## CHLRE_06g250100v5 – Uncharacterized protein, Chlamydomonas reinhardtii

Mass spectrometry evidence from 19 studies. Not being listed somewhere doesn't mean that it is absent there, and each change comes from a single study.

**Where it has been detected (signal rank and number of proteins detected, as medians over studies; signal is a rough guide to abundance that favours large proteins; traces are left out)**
- cultured cells — rank 52 of 2600 (12 studies, middle half 37 to 100)

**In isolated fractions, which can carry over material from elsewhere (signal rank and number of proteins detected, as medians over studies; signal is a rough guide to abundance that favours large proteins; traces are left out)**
- cultured cells, membranes — rank 44 of 1800 (1 study)
- cultured cells, thylakoids — rank 96 of 2200 (1 study)
- culture medium — rank 87 of 450 (1 study)
- thylakoids, BN-PAGE gel region — rank 130 of 820 (1 study)
- cultured cells, thylakoid membranes — rank 170 of 1300 (1 study)
- cultured cells, nucleus — rank 120 of 460 (1 study)

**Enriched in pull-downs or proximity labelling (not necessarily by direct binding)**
- anti-HA pull-downs of plastid ribosomes (uL5c-HA) from Chlamydomonas reinhardtii CC-1690 cells vs anti-HA pull-downs from Chlamydomonas reinhardtii CC-1690 cells without HA-tagged protein; uL5c-HA pull-down vs untagged control, both after 15 min at 40 °C: 9.5-fold (n=3)
- streptavidin pull-downs of biotinylated proteins from Chlamydomonas reinhardtii UVM4 cells; TurboID-CGE1 pull-down vs mCherry-TurboID, both at ambient temperature: 13-fold (n=3)
- streptavidin pull-downs of biotinylated proteins from Chlamydomonas reinhardtii UVM4 cells; TurboID-CGE1 pull-down vs mCherry-TurboID, both after heat stress at 40 C for 1 h: 5.2-fold (n=3)
- streptavidin pull-downs of biotinylated proteins from Chlamydomonas reinhardtii UVM4 cells; VIPP1-TurboID pull-down vs mCherry-TurboID, ambient conditions: 2.8-fold (n=3)
- streptavidin pull-downs of biotinylated proteins from Chlamydomonas reinhardtii UVM4 cells; VIPP1-TurboID pull-down vs mCherry-TurboID, ambient conditions, with added biotin: 10-fold (n=3); this study has 2 more such comparisons

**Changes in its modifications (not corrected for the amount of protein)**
- S117 phosphorylation (CHLRE_06g250100v5): Chlamydomonas reinhardtii cells; PetD ΔN vs wild type: 2-fold higher (n=4)